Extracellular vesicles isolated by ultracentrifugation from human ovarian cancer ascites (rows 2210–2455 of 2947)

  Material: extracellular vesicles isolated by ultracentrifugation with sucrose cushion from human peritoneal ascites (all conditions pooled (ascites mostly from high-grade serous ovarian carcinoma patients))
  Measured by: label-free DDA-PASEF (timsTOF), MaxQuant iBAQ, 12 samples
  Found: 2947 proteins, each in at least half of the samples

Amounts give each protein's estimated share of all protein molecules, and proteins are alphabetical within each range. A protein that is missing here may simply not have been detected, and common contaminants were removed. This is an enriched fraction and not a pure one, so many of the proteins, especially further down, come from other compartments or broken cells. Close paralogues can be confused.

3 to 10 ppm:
  AADAC (Arylacetamide deacetylase) [P22760]
  ABI2 (Abl interactor 2) [Q9NYB9]
  ACAA2 (3-ketoacyl-CoA thiolase, mitochondrial) [P42765]
  ACAP2 (Arf-GAP with coiled-coil, ANK repeat and PH domain-containing protein 2) [Q15057]
  ACAT1 (Acetyl-CoA acetyltransferase, mitochondrial) [P24752]
  ADGRE2 (Adhesion G protein-coupled receptor E2) [Q9UHX3]
  AGPAT1 (1-acyl-sn-glycerol-3-phosphate acyltransferase alpha) [Q99943]
  AKT2 (RAC-beta serine/threonine-protein kinase) [P31751]
  ALG10/ALG10B (Dol-P-Glc:Glc(2)Man(9)GlcNAc(2)-PP-Dol alpha-1,2-glucosyltransferase) [Q5BKT4]
  ALG9 (Alpha-1,2-mannosyltransferase ALG9) [Q9H6U8]
  ANTXR1 (Anthrax toxin receptor 1) [Q9H6X2]
  AP1M1 (AP-1 complex subunit mu-1) [Q9BXS5]
  ARHGEF7 (Rho guanine nucleotide exchange factor 7) [Q14155]
  ARMT1 (Damage-control phosphatase ARMT1) [Q9H993]
  ASMTL (Probable bifunctional dTTP/UTP pyrophosphatase/methyltransferase protein) [O95671]
  ATP13A3 (Polyamine-transporting ATPase 13A3) [Q9H7F0]
  ATP2A1 (Sarcoplasmic/endoplasmic reticulum calcium ATPase 1) [O14983]
  ATP5F1C (ATP synthase F(1) complex subunit gamma, mitochondrial) [P36542]
  ATP6AP2 (Renin receptor) [O75787]
  ATXN10 (Ataxin-10) [Q9UBB4]
  AXL (Tyrosine-protein kinase receptor UFO) [P30530]
  BAG6 (Large proline-rich protein BAG6) [P46379]
  BIN2 (Bridging integrator 2) [Q9UBW5]
  BPGM (Bisphosphoglycerate mutase) [P07738]
  BPNT1 (3'(2'),5'-bisphosphate nucleotidase 1) [O95861]
  BRCC3 (Lys-63-specific deubiquitinase BRCC36) [P46736]
  BUB3 (Mitotic checkpoint protein BUB3) [O43684]
  C1orf21 (Uncharacterized protein C1orf21) [Q9H246]
  C1QBP (Complement component 1 Q subcomponent-binding protein, mitochondrial) [Q07021]
  C1RL (Complement C1r subcomponent-like protein) [Q9NZP8]
  CALD1 (Caldesmon) [Q05682]
  CARMIL1 (F-actin-uncapping protein LRRC16A) [Q5VZK9]
  CD177 (CD177 antigen) [Q8N6Q3]
  CD2AP (CD2-associated protein) [Q9Y5K6]
  CD99L2 (CD99 antigen-like protein 2) [Q8TCZ2]
  CDC42BPB (Serine/threonine-protein kinase MRCK beta) [Q9Y5S2]
  CDC42EP1 (Cdc42 effector protein 1) [Q00587]
  CDCP1 (CUB domain-containing protein 1) [Q9H5V8]
  CDH2 (Cadherin-2) [P19022]
  CEMIP2 (Cell surface hyaluronidase CEMIP2) [Q9UHN6]
  CHMP1A (Charged multivesicular body protein 1a) [Q9HD42]
  CILP (Cartilage intermediate layer protein 1) [O75339]
  CLN6 (Ceroid-lipofuscinosis neuronal protein 6) [Q9NWW5]
  CNNM3 (Metal transporter CNNM3) [Q8NE01]
  COL11A1 (Collagen alpha-1(XI) chain) [P12107]
  COL1A2 (Collagen alpha-2(I) chain) [P08123]
  COLEC12 (Collectin-12) [Q5KU26]
  COMMD8 (COMM domain-containing protein 8) [Q9NX08]
  COPG2 (Coatomer subunit gamma-2) [Q9UBF2]
  CRELD1 (Protein disulfide isomerase CRELD1) [Q96HD1]
  CSNK1A1/CSNK1A1L (Casein kinase I isoform alpha) [P48729]
  CTPS1 (CTP synthase 1) [P17812]
  CUL2 (Cullin-2) [Q13617]
  CUL7 (Cullin-7) [Q14999]
  CXCR2 (C-X-C chemokine receptor type 2) [P25025]
  CYP1B1 (Cytochrome P450 1B1) [Q16678]
  CYP4F3/CYP4F2 (Cytochrome P450 4F3) [Q08477]
  DAAM1 (Disheveled-associated activator of morphogenesis 1) [Q9Y4D1]
  DCXR (L-xylulose reductase) [Q7Z4W1]
  DDX17 (Probable ATP-dependent RNA helicase DDX17) [Q92841]
  DEGS1 (Sphingolipid delta(4)-desaturase DES1) [O15121]
  DMTN (Dematin) [Q08495]
  DNAJC10 (DnaJ homolog subfamily C member 10) [Q8IXB1]
  DOCK11 (Dedicator of cytokinesis protein 11) [Q5JSL3]
  DTX3L (E3 ubiquitin-protein ligase DTX3L) [Q8TDB6]
  DUSP3 (Dual specificity protein phosphatase 3) [P51452]
  ECHDC1 (Ethylmalonyl-CoA decarboxylase) [Q9NTX5]
  EFTUD2 (116 kDa U5 small nuclear ribonucleoprotein component) [Q15029]
  EIF3D (Eukaryotic translation initiation factor 3 subunit D) [O15371]
  EIF4G2 (Eukaryotic translation initiation factor 4 gamma 2) [P78344]
  EIF5B (Eukaryotic translation initiation factor 5B) [O60841]
  EMC2 (ER membrane protein complex subunit 2) [Q15006]
  EPN1 (Epsin-1) [Q9Y6I3]
  EXOC1 (Exocyst complex component 1) [Q9NV70]
  EXOC7 (Exocyst complex component 7) [Q9UPT5]
  EXOC8 (Exocyst complex component 8) [Q8IYI6]
  FAM20B (Glycosaminoglycan xylosylkinase) [O75063]
  FAM20C (Extracellular serine/threonine protein kinase FAM20C) [Q8IXL6]
  FARSA (Phenylalanine--tRNA ligase alpha subunit) [Q9Y285]
  FBLN2 (Fibulin-2) [P98095]
  FH (Fumarate hydratase, mitochondrial) [P07954]
  FIS1 (Mitochondrial fission 1 protein) [Q9Y3D6]
  FKBP15 (FK506-binding protein 15) [Q5T1M5]
  FNTA (Protein farnesyltransferase/geranylgeranyltransferase type-1 subunit alpha) [P49354]
  FPR1 (fMet-Leu-Phe receptor) [P21462]
  FUT8 (Alpha-(1,6)-fucosyltransferase) [Q9BYC5]
  GAA (Lysosomal alpha-glucosidase) [P10253]
  GALNT4 (Polypeptide N-acetylgalactosaminyltransferase 4) [Q8N4A0]
  GAS7 (Growth arrest-specific protein 7) [O60861]
  GBF1 (Golgi-specific brefeldin A-resistance guanine nucleotide exchange factor 1) [Q92538]
  GBP2 (Guanylate-binding protein 2) [P32456]
  GBP5 (Guanylate-binding protein 5) [Q96PP8]
  GMPPB (Mannose-1-phosphate guanylyltransferase catalytic subunit beta) [Q9Y5P6]
  GORASP2 (Golgi reassembly-stacking protein 2) [Q9H8Y8]
  GPD2 (Glycerol-3-phosphate dehydrogenase, mitochondrial) [P43304]
  GRK5 (G protein-coupled receptor kinase 5) [P34947]
  GRN (Progranulin) [P28799]
  HIBADH (3-hydroxyisobutyrate dehydrogenase, mitochondrial) [P31937]
  HTATIP2 (Protein HTATIP2) [Q9BUP3]
  HUWE1 (E3 ubiquitin-protein ligase HUWE1) [Q7Z6Z7]
  IFI35 (Interferon-induced 35 kDa protein) [P80217]
  IGF1R (Insulin-like growth factor 1 receptor) [P08069]
  IGSF6 (Immunoglobulin superfamily member 6) [O95976]
  IMPA1 (Inositol monophosphatase 1) [P29218]
  INPP5A (Inositol polyphosphate-5-phosphatase A) [Q14642]
  IQGAP2 (Ras GTPase-activating-like protein IQGAP2) [Q13576]
  iRT-fusion-cRAP
  ITCH (E3 ubiquitin-protein ligase Itchy homolog) [Q96J02]
  KHDRBS1 (KH domain-containing, RNA-binding, signal transduction-associated protein 1) [Q07666]
  KLC1 (Kinesin light chain 1) [Q07866]
  KPNA1 (Importin subunit alpha-5) [P52294]
  KPNA6/KPNA5 (Importin subunit alpha-7) [O60684]
  L1CAM (Neural cell adhesion molecule L1) [P32004]
  LACTB2 (Endoribonuclease LACTB2) [Q53H82]
  LANCL1 (Glutathione S-transferase LANCL1) [O43813]
  LILRA6 (Leukocyte immunoglobulin-like receptor subfamily A member 6) [Q6PI73]
  LILRB3 (Leukocyte immunoglobulin-like receptor subfamily B member 3) [O75022]
  LLGL1 (Lethal(2) giant larvae protein homolog 1) [Q15334]
  LOX (Protein-lysine 6-oxidase) [P28300]
  LPA (Apolipoprotein(a)) [P08519]
  LTB4R (Leukotriene B4 receptor 1) [Q15722]
  MACROH2A2 (Core histone macro-H2A.2) [Q9P0M6]
  MAN1A2 (Mannosyl-oligosaccharide 1,2-alpha-mannosidase IB) [O60476]
  MAPK3 (Mitogen-activated protein kinase 3) [P27361]
  MAPKAP1 (Target of rapamycin complex 2 subunit MAPKAP1) [Q9BPZ7]
  MCU (Calcium uniporter protein, mitochondrial) [Q8NE86]
  MEDAG (Mesenteric estrogen-dependent adipogenesis protein) [Q5VYS4]
  MGAT1 (Alpha-1,3-mannosyl-glycoprotein 2-beta-N-acetylglucosaminyltransferase) [P26572]
  MGAT2 (Alpha-1,6-mannosyl-glycoprotein 2-beta-N-acetylglucosaminyltransferase) [Q10469]
  MRAS (Ras-related protein M-Ras) [O14807]
  MSRA (Mitochondrial peptide methionine sulfoxide reductase) [Q9UJ68]
  MTX2 (Metaxin-2) [O75431]
  MYO6 (Unconventional myosin-VI) [Q9UM54]
  NACA (Nascent polypeptide-associated complex subunit alpha, muscle-specific form) [E9PAV3]
  NASP (Nuclear autoantigenic sperm protein) [P49321]
  NCF1/NCF1C/NCF1B (Neutrophil cytosol factor 1) [P14598]
  NCL (Nucleolin) [P19338]
  NDUFA12 (NADH dehydrogenase [ubiquinone] 1 alpha subcomplex subunit 12) [Q9UI09]
  NFKB1 (Nuclear factor NF-kappa-B p105 subunit) [P19838]
  NID2 (Nidogen-2) [Q14112]
  NIF3L1 (NIF3-like protein 1) [Q9GZT8]
  NONO (Non-POU domain-containing octamer-binding protein) [Q15233]
  NPC1 (NPC intracellular cholesterol transporter 1) [O15118]
  NPLOC4 (Nuclear protein localization protein 4 homolog) [Q8TAT6]
  NPR1 (Atrial natriuretic peptide receptor 1) [P16066]
  NRP1 (Neuropilin-1) [O14786]
  NRP2 (Neuropilin-2) [O60462]
  NSFL1C (NSFL1 cofactor p47) [Q9UNZ2]
  NUDT21 (Cleavage and polyadenylation specificity factor subunit 5) [O43809]
  OAS3 (2'-5'-oligoadenylate synthase 3) [Q9Y6K5]
  P2RX7 (P2X purinoceptor 7) [Q99572]
  P2RY8 (S-geranylgeranyl-glutathione receptor P2RY8) [Q86VZ1]
  PAG1 (Phosphoprotein associated with glycosphingolipid-enriched microdomains 1) [Q9NWQ8]
  PAIP1 (Polyadenylate-binding protein-interacting protein 1) [Q9H074]
  PAK4 (Serine/threonine-protein kinase PAK 4) [O96013]
  PARVB (Beta-parvin) [Q9HBI1]
  PARVG (Gamma-parvin) [Q9HBI0]
  PCNA (Proliferating cell nuclear antigen) [P12004]
  PDAP1 (28 kDa heat- and acid-stable phosphoprotein) [Q13442]
  PDCD4 (Programmed cell death protein 4) [Q53EL6]
  PDCD5 (Programmed cell death protein 5) [O14737]
  PEX14 (Peroxisomal membrane protein PEX14) [O75381]
  PI16 (Peptidase inhibitor 16) [Q6UXB8]
  PIGT (GPI-anchor transamidase component PIGT) [Q969N2]
  PIN1 (Peptidyl-prolyl cis-trans isomerase NIMA-interacting 1) [Q13526]
  PIP4K2B (Phosphatidylinositol 5-phosphate 4-kinase type-2 beta) [P78356]
  PLEKHO1 (Pleckstrin homology domain-containing family O member 1) [Q53GL0]
  PLXNC1 (Plexin-C1) [O60486]
  PNKD (Probable thioesterase PNKD) [Q8N490]
  PPFIBP1 (Liprin-beta-1) [Q86W92]
  PPP2R2A (Serine/threonine-protein phosphatase 2A 55 kDa regulatory subunit B alpha isoform) [P63151]
  PPP2R5D (Serine/threonine-protein phosphatase 2A 56 kDa regulatory subunit delta isoform) [Q14738]
  PPP5C (Serine/threonine-protein phosphatase 5) [P53041]
  PRELP (Prolargin) [P51888]
  PREX1 (Phosphatidylinositol 3,4,5-trisphosphate-dependent Rac exchanger 1 protein) [Q8TCU6]
  PSMC2 (26S proteasome regulatory subunit 7) [P35998]
  PTAFR (Platelet-activating factor receptor) [P25105]
  PTPN1 (Tyrosine-protein phosphatase non-receptor type 1) [P18031]
  PTPN11 (Tyrosine-protein phosphatase non-receptor type 11) [Q06124]
  PTPN23 (Tyrosine-protein phosphatase non-receptor type 23) [Q9H3S7]
  PTPRG (Receptor-type tyrosine-protein phosphatase gamma) [P23470]
  QDPR (Dihydropteridine reductase) [P09417]
  RASA3 (Ras GTPase-activating protein 3) [Q14644]
  RBBP4 (Histone-binding protein RBBP4) [Q09028]
  RCC2 (Protein RCC2) [Q9P258]
  RDH10 (Retinol dehydrogenase 10) [Q8IZV5]
  RHBDD2 (Rhomboid domain-containing protein 2) [Q6NTF9]
  RIC8A (Chaperone Ric-8A) [Q9NPQ8]
  ROCK2 (Rho-associated protein kinase 2) [O75116]
  RPIA (Ribose-5-phosphate isomerase) [P49247]
  RRAGA (Ras-related GTP-binding protein A) [Q7L523]
  RTKN (Rhotekin) [Q9BST9]
  RTN1 (Reticulon-1) [Q16799]
  SBDS (Ribosome maturation protein SBDS) [Q9Y3A5]
  SCARB1 (Scavenger receptor class B member 1) [Q8WTV0]
  SCFD2 (Sec1 family domain-containing protein 2) [Q8WU76]
  SEC23IP (SEC23-interacting protein) [Q9Y6Y8]
  SEC24B (Protein transport protein Sec24B) [O95487]
  SF3B3 (Splicing factor 3B subunit 3) [Q15393]
  SLC12A4 (Solute carrier family 12 member 4) [Q9UP95]
  SLC12A9 (Solute carrier family 12 member 9) [Q9BXP2]
  SLC26A2 (Sulfate transporter) [P50443]
  SLC27A1 (Long-chain fatty acid transport protein 1) [Q6PCB7]
  SLC33A1 (Acetyl-coenzyme A transporter 1) [O00400]
  SLC39A6 (Zinc transporter ZIP6) [Q13433]
  SLC43A3 (Equilibrative nucleobase transporter 1) [Q8NBI5]
  SLC4A7 (Sodium bicarbonate cotransporter 3) [Q9Y6M7]
  SLC7A1 (High affinity cationic amino acid transporter 1) [P30825]
  SMAD2 (Mothers against decapentaplegic homolog 2) [Q15796]
  SMS (Spermine synthase) [P52788]
  SNAPIN (SNARE-associated protein Snapin) [O95295]
  SNF8 (Vacuolar-sorting protein SNF8) [Q96H20]
  SNX3 (Sorting nexin-3) [O60493]
  SRP68 (Signal recognition particle subunit SRP68) [Q9UHB9]
  STAM (Signal transducing adapter molecule 1) [Q92783]
  STAT6 (Signal transducer and activator of transcription 6) [P42226]
  STK38 (Serine/threonine-protein kinase 38) [Q15208]
  STK4 (Serine/threonine-protein kinase 4) [Q13043]
  SULF1 (Extracellular sulfatase Sulf-1) [Q8IWU6]
  TAOK1 (Serine/threonine-protein kinase TAO1) [Q7L7X3]
  TBC1D10A (TBC1 domain family member 10A) [Q9BXI6]
  TEP1 (Telomerase protein component 1) [Q99973]
  THBD (Thrombomodulin) [P07204]
  TLNRD1 (Talin rod domain-containing protein 1) [Q9H1K6]
  TMEM245 (Transmembrane protein 245) [Q9H330]
  TNPO1 (Transportin-1) [Q92973]
  TOR4A (Torsin-4A) [Q9NXH8]
  TPM1 (Tropomyosin alpha-1 chain) [P09493]
  TPM2 (Tropomyosin beta chain) [P07951]
  TPMT (Thiopurine S-methyltransferase) [P51580]
  TRADD (Tumor necrosis factor receptor type 1-associated DEATH domain protein) [Q15628]
  TRIM47 (E3 ubiquitin-protein ligase TRIM47) [Q96LD4]
  TRIP10 (Cdc42-interacting protein 4) [Q15642]
  TRPV2 (Transient receptor potential cation channel subfamily V member 2) [Q9Y5S1]
  TTC7A (Tetratricopeptide repeat protein 7A) [Q9ULT0]
  TUBB2B (Tubulin beta-2B chain) [Q9BVA1]
  TUBGCP3 (Gamma-tubulin complex component 3) [Q96CW5]
  U2AF2 (Splicing factor U2AF 65 kDa subunit) [P26368]
  UBA6 (Ubiquitin-like modifier-activating enzyme 6) [A0AVT1]
  UBR4 (E3 ubiquitin-protein ligase UBR4) [Q5T4S7]
  UMPS (Uridine 5'-monophosphate synthase) [P11172]
  UNC13D (Protein unc-13 homolog D) [Q70J99]
  UTRN (Utrophin) [P46939]
  WASHC4 (WASH complex subunit 4) [Q2M389]
  XPNPEP2 (Xaa-Pro aminopeptidase 2) [O43895]
  XPO7 (Exportin-7) [Q9UIA9]